## tankyrase 1 binding protein 1, 182kDa (TNKS1BP1), Sus scrofa

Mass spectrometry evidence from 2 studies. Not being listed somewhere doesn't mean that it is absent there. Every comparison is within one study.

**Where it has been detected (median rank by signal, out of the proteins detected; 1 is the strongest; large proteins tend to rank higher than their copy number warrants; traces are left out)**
  left ventricle; no. 1600 of 5000 (1 study)
  right ventricle; no. 1600 of 5000 (1 study)
  left atrium; no. 1700 of 5200 (1 study)
  right atrium; no. 1700 of 5200 (1 study)
  granulosa cells; no. 1600 of 4300 (1 study)